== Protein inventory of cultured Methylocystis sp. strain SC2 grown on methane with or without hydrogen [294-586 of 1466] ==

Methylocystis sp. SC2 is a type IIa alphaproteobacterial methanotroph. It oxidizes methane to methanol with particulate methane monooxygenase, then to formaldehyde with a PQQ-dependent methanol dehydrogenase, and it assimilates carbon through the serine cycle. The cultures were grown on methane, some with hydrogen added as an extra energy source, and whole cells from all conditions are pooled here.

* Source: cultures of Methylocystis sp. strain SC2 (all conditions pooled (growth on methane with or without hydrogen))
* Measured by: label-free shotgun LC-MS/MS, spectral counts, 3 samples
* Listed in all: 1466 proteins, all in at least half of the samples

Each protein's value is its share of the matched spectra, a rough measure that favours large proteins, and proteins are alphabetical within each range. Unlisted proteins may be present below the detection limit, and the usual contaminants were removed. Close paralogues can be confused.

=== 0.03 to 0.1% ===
Gene,Protein id,Protein name
accC,A0ABX6EGJ5,Biotin carboxylase
adk,A0ABX6EIL0,Adenylate kinase
anmK,A0ABX6EDS7,Anhydro-N-acetylmuramic acid kinase
apt,A0A3G8M7W8,Adenine phosphoribosyltransferase
asd,A0ABX6EF41,Aspartate-semialdehyde dehydrogenase
aspS,A0ABX6EJ27,Aspartate--tRNA(Asp/Asn) ligase
atpG,A0ABX6EKH6,ATP synthase gamma chain
atpH,A0A3G8M5R4,ATP synthase subunit delta
carA,A0ABX6ED84,Carbamoyl phosphate synthase small chain
cobS,A0A3G8M6G6,Cobaltochelatase subunit CobS
cysH,A0ABX6EL04,Adenosine 5'-phosphosulfate reductase
dapB,A0ABX6EC83,4-hydroxy-tetrahydrodipicolinate reductase
dapD,A0A9W6GT98,"2,3,4,5-tetrahydropyridine-2,6-dicarboxylate N-succinyltransferase"
dnaK_1,A0A9W6GRY0,Chaperone protein DnaK
dxr,A0ABX6EGV2,1-deoxy-D-xylulose 5-phosphate reductoisomerase
dxs,A0ABX6EKD8,1-deoxy-D-xylulose-5-phosphate synthase
efp,A0A3G8M0E2,Elongation factor P
EHO51_00045,A0A3G8M0X5,Phosphoribulokinase
EHO51_00325,A0A3G8M092,Rhodanese-like domain-containing protein
EHO51_00600,A0A3G8M2K1,Ribonuclease J
EHO51_00805,A0A3G8M0I2,ABC transporter ATP-binding protein/permease
EHO51_00810,A0A3G8M2P4,Integration host factor subunit alpha
EHO51_00815,A0A3G8M0C4,Carbon-nitrogen hydrolase family protein
EHO51_00845,A0A3G8M0E4,Phospholipid methyltransferase
EHO51_00995,A0A3G8M192,Glycine zipper domain-containing protein
EHO51_01440,A0A3G8MB57,LysR family transcriptional regulator
EHO51_01605,A0A3G8MAV5,Aminotransferase class I/II-fold pyridoxal phosphate-dependent enzyme
EHO51_01960,A0A3G8M384,4a-hydroxytetrahydrobiopterin dehydratase
EHO51_02030,A0A3G8M2T1,Long-chain-fatty-acid--CoA ligase
EHO51_02045,A0A3G8M3W8,Indolepyruvate ferredoxin oxidoreductase family protein
EHO51_02345,A0A3G8M3G1,SCO family protein
EHO51_02600,A0A3G8M1B8,DUF1476 domain-containing protein
EHO51_02705,A0A3G8M3M6,"L,D-transpeptidase"
EHO51_02735,A0A3G8M478,DUF1698 domain-containing protein
EHO51_02765,A0A3G8M245,Polyhydroxybutyrate depolymerase
EHO51_02815,A0A3G8M194,Radical SAM protein
EHO51_02910,A0A3G8M416,Invasion associated locus B family protein
EHO51_02945,A0A3G8M1G6,DUF983 domain-containing protein
EHO51_03445,A0A3G8M2D1,HIT family protein
EHO51_03495,A0A3G8M3I9,Uncharacterized protein
EHO51_03540,A0A3G8M449,Uncharacterized protein
EHO51_03755,A0A3G8M1W6,ABC transporter ATP-binding protein
EHO51_04030,A0A3G8M4U5,Penicillin-binding protein activator
EHO51_04230,A0A3G8M9A3,SRPBCC family protein
EHO51_04620,A0A3G8M278,Bifunctional metallophosphatase/5'-nucleotidase
EHO51_04745,A0A3G8M465,histidine kinase
EHO51_04760,A0A3G8M5D1,CreA family protein
EHO51_05335,A0A3G8M5P8,GTP-binding protein
EHO51_05360,A0A3G8M514,Tetratricopeptide repeat protein
EHO51_05580,A0A3G8M536,DUF2282 domain-containing protein
EHO51_05620,A0A3G8M592,"3',5'-cyclic-nucleotide phosphodiesterase"
EHO51_06330,A0A3G8M368,PRC-barrel domain containing protein
EHO51_06525,A0A3G8M5I0,Cytochrome c family protein
EHO51_06595,A0A3G8M508,Putative NADH dehydrogenase/NAD(P)H nitroreductase EHO51_06595
EHO51_06655,A0A3G8M3C0,Cysteine synthase A
EHO51_06695,A0A3G8M477,serine-type D-Ala-D-Ala carboxypeptidase
EHO51_06750,A0A3G8M483,Alpha/beta fold hydrolase
EHO51_06795,A0A3G8M3C7,Cysteine desulfurase
EHO51_06945,A0A3G8M5W6,Uncharacterized protein
EHO51_07060,A0A3G8MBA4,Aspartate aminotransferase family protein
EHO51_07555,A0A3G8M5D5,Phasin domain-containing protein
EHO51_07965,A0A3G8M6B8,DUF2076 domain-containing protein
EHO51_08005,A0A3G8M4M8,Crp/Fnr family transcriptional regulator
EHO51_08145,A0A3G8M5N3,Methyltransferase
EHO51_08155,A0A3G8M4Q7,Ancillary SecYEG translocon subunit/Cell division coordinator CpoB TPR domain-containing protein
EHO51_08585,A0A3G8M6N1,Copper resistance protein CopD
EHO51_08595,A0A3G8M6F2,Uncharacterized protein
EHO51_08660,A0A3G8M5Y4,ATP-binding cassette domain-containing protein
EHO51_08665,A0A3G8M4E7,3-methylmercaptopropionyl-CoA ligase
EHO51_08670,A0A3G8M515,DUF1013 domain-containing protein
EHO51_08885,A0A3G8M5H2,Amidase
EHO51_09020,A0A3G8M4G4,TonB-dependent receptor
EHO51_09025,A0A3G8M6W6,EF-hand domain-containing protein
EHO51_09075,A0A3G8M6X6,3-methylmercaptopropionyl-CoA dehydrogenase
EHO51_09110,A0A3G8M561,DGQHR domain-containing protein
EHO51_09135,A0A3G8M6R3,Pyridine nucleotide-disulfide oxidoreductase
EHO51_09180,A0A3G8M9G8,BON domain-containing protein
EHO51_09260,A0A3G8M6T1,DNA-binding response regulator
EHO51_09285,A0A3G8M591,Nitrogen regulatory protein P-II
EHO51_09480,A0A3G8MBC6,Glycosyltransferase family 8 protein
EHO51_09580,A0A3G8M6Z5,Uncharacterized protein
EHO51_09715,A0A3G8M5X7,ParA family protein
EHO51_09775,A0A3G8M503,Phosphopantetheine-binding protein
EHO51_10100,A0A3G8M997,DUF4167 domain-containing protein
EHO51_10210,A0A3G8M5R6,Response regulator
EHO51_10295,A0A3G8M540,Uncharacterized protein
EHO51_10605,A0A3G8M571,Lytic murein transglycosylase
EHO51_10650,A0A3G8M5M6,Class I SAM-dependent methyltransferase
EHO51_10705,A0A3G8M797,Methylmalonyl-CoA mutase
EHO51_11090,A0A3G8M9J2,Phosphoenolpyruvate synthase
EHO51_11260,A0A3G8M5X2,HdeA/HdeB family protein
EHO51_11470,A0A3G8M7Y3,Alpha/beta hydrolase
EHO51_11545,A0A3G8M7P4,NYN domain-containing protein
EHO51_11680,A0A3G8M642,Methyltransferase domain-containing protein
EHO51_11865,A0A3G8M860,histidine kinase
EHO51_11970,A0A3G8M5W7,DUF1849 family protein
EHO51_12180,A0A3G8M7Z8,Outer membrane assembly lipoprotein YfiO
EHO51_12210,A0A3G8M6C0,Methylenetetrahydrofolate dehydrogenase
EHO51_12460,A0A3G8MBT4,DUF5132 domain-containing protein
EHO51_12480,A0A3G8M6V1,Catalase
EHO51_12485,A0A3G8M9J0,Cytochrome C
EHO51_12695,A0A3G8M698,Uncharacterized protein
EHO51_12715,A0A3G8M6B0,PTS sugar transporter subunit IIA
EHO51_12885,A0A3G8M6D6,Insulinase family protein
EHO51_12890,A0A3G8M7H4,Insulinase family protein
EHO51_13175,A0A3G8M8E8,D-3-phosphoglycerate dehydrogenase
EHO51_13245,A0A3G8MA13,Sulfotransferase domain-containing protein
EHO51_13280,A0A3G8M8G8,Cytochrome c domain-containing protein
EHO51_13450,A0A3G8M8K1,Uncharacterized protein
EHO51_13630,A0A3G8M7V1,Plasma-membrane proton-efflux P-type ATPase
EHO51_13890,A0A3G8M9F1,D-glycerate dehydrogenase
EHO51_14035,A0A3G8M790,Heme-binding protein
EHO51_14070,A0A3G8M6Z3,Uncharacterized protein
EHO51_14260,A0A3G8M7Q5,Rhodanese-like domain-containing protein
EHO51_14320,A0A3G8MAG2,UDP-glucose 6-dehydrogenase
EHO51_14410,A0A3G8M9A6,General stress protein
EHO51_14665,A0A3G8M7B0,CoA ester lyase
EHO51_14820,A0A3G8M7D7,Nuclear transport factor 2 family protein
EHO51_14850,A0A3G8MAQ1,mannose-1-phosphate guanylyltransferase
EHO51_14945,A0A3G8M8V4,non-specific serine/threonine protein kinase
EHO51_15235,A0A3G8M7L2,Ligand-binding protein SH3
EHO51_15445,A0A3G8MA29,Homospermidine synthase
EHO51_15665,A0A3G8MB30,Carbamoyltransferase
EHO51_17270,A0A3G8MAU1,Antibiotic biosynthesis monooxygenase
EHO51_17880,A0A3G8MAP6,Class I SAM-dependent methyltransferase
EHO51_18565,A0A3G8MAD8,TonB-dependent receptor
EHO51_20020,A0A3G8MDN6,Copper oxidase
eno,A0A9W6GRQ9,Enolase
F7D13_00240,A0ABX6EEM0,2-oxo acid dehydrogenase subunit E2
F7D13_00305,A0ABX6EL62,TonB-dependent siderophore receptor
F7D13_00450,A0ABX6ECD1,Tyrosinase family protein
F7D13_00455,A0ABX6ECF8,Uncharacterized protein
F7D13_01265,A0ABX6EDM5,SPOR domain-containing protein
F7D13_01370,A0ABX6EFZ1,YcjX family protein
F7D13_01945,A0ABX6EDC1,Metal ABC transporter substrate-binding protein
F7D13_02025,A0ABX6EDC5,Histidine kinase
F7D13_02360,A0ABX6EDL0,CBS domain-containing protein
F7D13_02475,A0ABX6EFU2,Citramalate synthase
F7D13_02610,A0ABX6EDT2,Peptidase S16
F7D13_02690,A0ABX6EL38,Nitrogen regulatory protein P-II
F7D13_02785,A0ABX6EE69,CvpA family protein
F7D13_03205,A0ABX6EI54,Cell envelope biogenesis protein LolA
F7D13_03220,A0ABX6EEP7,Fumarate reductase iron-sulfur subunit
F7D13_03315,A0ABX6EET7,Carbonic anhydrase
F7D13_03580,A0ABX6EEV8,DEAD/DEAH box helicase
F7D13_03795,A0ABX6EER7,Efflux RND transporter permease subunit
F7D13_03950,A0ABX6EEJ6,"L,D-transpeptidase family protein"
F7D13_04035,A0ABX6EEW8,Threonine synthase
F7D13_04180,A0ABX6EEQ8,Polyprenyl synthetase family protein
F7D13_04640,A0ABX6EMJ0,DUF853 family protein
F7D13_04715,A0ABX6EFI3,"L,D-transpeptidase"
F7D13_05265,A0ABX6EFC6,Polymer-forming cytoskeletal protein
F7D13_05775,A0ABX6EGG5,DUF3126 family protein
F7D13_05975,A0ABX6EG92,Alpha-E domain-containing protein
F7D13_06295,A0ABX6EGC8,Ribonuclease T
F7D13_07275,A0ABX6EKB4,histidine kinase
F7D13_08380,A0ABX6EKU5,Response regulator
F7D13_08430,A0ABX6ELI8,Acetolactate synthase
F7D13_08660,A0ABX6EI95,DUF4164 family protein
F7D13_08695,A0ABX6EL00,HlyC/CorC family transporter
F7D13_08790,A0ABX6EHK6,Adenosine kinase
F7D13_08795,A0ABX6EHS9,Peptidyl-prolyl cis-trans isomerase
F7D13_08965,A0ABX6EJN6,M15 family metallopeptidase
F7D13_09175,A0ABX6EHF1,Lipoprotein
F7D13_09300,A0ABX6EK14,Uncharacterized protein
F7D13_09570,A0ABX6EHM1,Response regulator
F7D13_09590,A0ABX6EIK4,M20/M25/M40 family metallo-hydrolase
F7D13_09615,A0ABX6EMK1,Corrinoid adenosyltransferase
F7D13_09640,A0ABX6END0,NADP-dependent malic enzyme
F7D13_09720,A0ABX6EIV2,Efflux RND transporter permease subunit
F7D13_09935,A0ABX6EJY1,Glutathione-dependent peroxiredoxin
F7D13_10320,A0ABX6ER32,ABC transporter substrate-binding protein
F7D13_10360,A0ABX6ELT7,Polyphosphate kinase 2 family protein
F7D13_10415,A0ABX6EJ75,Ferredoxin--NADP reductase
F7D13_10505,A0ABX6EJB3,Nitrate reductase
F7D13_10745,A0ABX6EKN9,FAD-binding protein
F7D13_10805,A0ABX6EKA7,"L,D-transpeptidase"
F7D13_10965,A0ABX6EJD7,Dihydroorotase
F7D13_11000,A0ABX6EJK3,Exo-alpha-sialidase
F7D13_11610,A0ABX6EIP0,Transcriptional regulator
F7D13_11815,A0ABX6EKR3,Glycerate kinase
F7D13_11975,A0ABX6EMK4,Carbonic anhydrase
F7D13_12020,A0ABX6EK37,General stress protein 17M-like domain-containing protein
F7D13_12445,A0ABX6EJY4,Alpha-2-macroglobulin family protein
F7D13_12855,A0ABX6ELG1,Alpha-ketoacid dehydrogenase subunit beta
F7D13_13290,A0ABX6EJQ7,Acetyl-CoA C-acetyltransferase
F7D13_13500,A0ABX6EKU1,Sulfate ABC transporter substrate-binding protein
F7D13_13890,A0ABX6EK10,Gamma carbonic anhydrase family protein
F7D13_14125,A0ABX6EMB9,Methylmalonyl-CoA mutase
F7D13_14180,A0ABX6EJX9,Aldo/keto reductase
F7D13_14305,A0ABX6EMT7,Nucleoid-associated protein F7D13_14305
F7D13_14315,A0ABX6EK76,DsbA family protein
F7D13_14720,A0ABX6EMQ3,Glutamate--cysteine ligase
F7D13_15005,A0ABX6EKC2,Quinone oxidoreductase
F7D13_15245,A0ABX6EKF6,Uncharacterized protein
F7D13_15405,A0ABX6ELB0,TIGR01620 family protein
F7D13_15465,A0ABX6EMV2,PA2169 family four-helix-bundle protein
F7D13_15525,A0ABX6EMH5,Alpha/beta hydrolase
F7D13_15770,A0ABX6EKV1,Sorbosone dehydrogenase family protein
F7D13_15945,A0ABX6ENG9,Tetratricopeptide repeat protein
F7D13_16135,A0ABX6EKW8,CarD family transcriptional regulator
F7D13_17235,A0ABX6ERY9,DUF4175 domain-containing protein
fabA,A0ABX6EIX5,3-hydroxydecanoyl-[acyl-carrier-protein] dehydratase
fabD,A0ABX6EHK7,Malonyl CoA-acyl carrier protein transacylase
fabF,A0ABX6EIP6,3-oxoacyl-[acyl-carrier-protein] synthase 2
fadB_1,A0A9W6GX55,Enoyl-CoA hydratase
fdsB,A0A9W6LR70,Formate dehydrogenase subunit beta
fhcD,A0ABX6ELI2,Formylmethanofuran--tetrahydromethanopterin formyltransferase
ftsZ,A0A3G8M730,Cell division protein FtsZ
galE,A0A3G8M814,UDP-glucose 4-epimerase
galU,A0ABX6EMT8,UTP--glucose-1-phosphate uridylyltransferase
gcvT,A0A3G8M857,aminomethyltransferase
glyS,A0ABX6EF92,Glycine--tRNA ligase beta subunit
grpE,A0ABX6EEG8,Protein GrpE
grxD,A0A3G8M783,Glutaredoxin
guaA,A0ABX6ECS8,GMP synthase [glutamine-hydrolyzing]
hisB,A0ABX6EJQ3,Imidazoleglycerol-phosphate dehydratase
hisC,A0ABX6EKD6,Histidinol-phosphate aminotransferase
hpnD,A0A3G8M1A2,Presqualene diphosphate synthase HpnD
infC,A0A3G8M4L9,Translation initiation factor IF-3
lepB,A0A3G8MBE4,Signal peptidase I
leuB,A0A3G8M7B1,3-isopropylmalate dehydrogenase
leuD,A0A3G8M9M8,3-isopropylmalate dehydratase small subunit
LMG27198_23040,A0A9W6GUI4,Cold-shock protein
mce,A0A3G8M8Q4,methylmalonyl-CoA epimerase
metF,A0A3G8M893,Methylenetetrahydrofolate reductase
metG,A0A3G8M9E0,Methionine--tRNA ligase
metK_1,A0A9W6GTY3,Methionine adenosyltransferase
metZ,A0A3G8M4N5,O-succinylhomoserine sulfhydrylase
moxJ,A0ABX6EKQ6,Methanol oxidation system protein MoxJ
mtnP,A0A3G8M640,S-methyl-5'-thioadenosine phosphorylase
murD,A0A3G8M740,UDP-N-acetylmuramoylalanine--D-glutamate ligase
murE,A0A3G8M4P9,"UDP-N-acetylmuramoyl-L-alanyl-D-glutamate--2,6-diaminopimelate ligase"
nadE,A0ABX6EM24,Glutamine-dependent NAD(+) synthetase
ndk,A0A3G8M4D2,Nucleoside diphosphate kinase
nuoB,A0A3G8M084,NADH-quinone oxidoreductase subunit B
nusG,A0A3G8M896,Transcription termination/antitermination protein NusG
odhB,A0A3G8M7M1,Dihydrolipoyllysine-residue succinyltransferase component of 2-oxoglutarate dehydrogenase complex
pal,A0A3G8M4K7,Peptidoglycan-associated lipoprotein
pdhA,A0A3G8M7T5,Pyruvate dehydrogenase E1 component subunit alpha
pgk,A0A3G8M6X9,Phosphoglycerate kinase
phaC,A0ABX6EGK6,Class I poly(R)-hydroxyalkanoic acid synthase
pheS,A0ABX6EF11,Phenylalanine--tRNA ligase alpha subunit
pheT,A0A3G8M413,Phenylalanine--tRNA ligase beta subunit
phoU,A0A3G8M7Y2,Phosphate-specific transport system accessory protein PhoU
polA,A0A3G8M4Y1,DNA polymerase I
pqqE,A0A3G8M614,PqqA peptide cyclase
prfC,A0A3G8M436,Peptide chain release factor 3
proS,A0ABX6EES4,Proline--tRNA ligase
prs,A0ABX6ENJ1,Ribose-phosphate pyrophosphokinase
psd,A0ABX6EMZ2,Phosphatidylserine decarboxylase proenzyme
ptsP,A0A3G8M6V6,phosphoenolpyruvate--protein phosphotransferase
purA,A0A3G8M6U6,Adenylosuccinate synthetase
purC,A0A3G8M972,Phosphoribosylaminoimidazole-succinocarboxamide synthase
purH,A0ABX6ELY2,Bifunctional purine biosynthesis protein PurH
pyrG,A0A3G8M7P9,CTP synthase
raiA,A0A3G8M7T4,Ribosome hibernation promoting factor
rnd,A0A3G8M4S0,Ribonuclease D
rnr,A0A3G8MCF2,Ribonuclease R
rplA,A0A3G8M7P3,Large ribosomal subunit protein uL1
rplK,A0A3G8M921,Large ribosomal subunit protein uL11
rplM,A0A3G8M262,Large ribosomal subunit protein uL13
rplN,A0A9W6LTK0,Large ribosomal subunit protein uL14
rplP,A0A3G8M7B5,Large ribosomal subunit protein uL16
rplQ,A0ABX6EMC1,Large ribosomal subunit protein bL17
rplS,A0A3G8M4M1,Large ribosomal subunit protein bL19
rplT,A0A3G8M5S3,Large ribosomal subunit protein bL20
rplW,A0ABX6EIG2,Large ribosomal subunit protein uL23
rpmB,A0A3G8M5M3,Large ribosomal subunit protein bL28
rpmD,A0A3G8M686,Large ribosomal subunit protein uL30
rpmE,A0A3G8M482,Large ribosomal subunit protein bL31
rpoZ,A0A3G8M6T9,DNA-directed RNA polymerase subunit omega
rpsJ,A0A3G8M8I7,Small ribosomal subunit protein uS10
rpsK,A0A9W6LTI4,Small ribosomal subunit protein uS11
rpsP,A0A3G8M7C3,Small ribosomal subunit protein bS16
rpsR,A0A3G8M6A4,Small ribosomal subunit protein bS18
rpsS,A0A3G8M6Y3,Small ribosomal subunit protein uS19
secE,A0A3G8MAY3,Protein translocase subunit SecE
secY,A0ABX6EII0,Protein translocase subunit SecY
thrS,A0ABX6EMX5,Threonine--tRNA ligase
tolB,A0A3G8M4T5,Tol-Pal system protein TolB
trpA,A0ABX6ELJ0,Tryptophan synthase alpha chain
trpB,A0A3G8M9V0,Tryptophan synthase beta chain
trpC,A0ABX6EKE5,Indole-3-glycerol phosphate synthase
trpS,A0ABX6EJY2,Tryptophan--tRNA ligase
typA,A0A3G8M0A5,Large ribosomal subunit assembly factor BipA
tyrS,A0ABX6EF44,Tyrosine--tRNA ligase
ubiB,A0A3G8M8Z3,2-polyprenylphenol 6-hydroxylase
ubiE,A0A3G8M7K5,Ubiquinone/menaquinone biosynthesis C-methyltransferase UbiE
ubiG,A0A3G8M3W9,Ubiquinone biosynthesis O-methyltransferase
valS,A0A3G8MAB4,Valine--tRNA ligase
yajC,A0ABX6ELU8,Sec translocon accessory complex subunit YajC
ychF,A0A3G8M292,Ribosome-binding ATPase YchF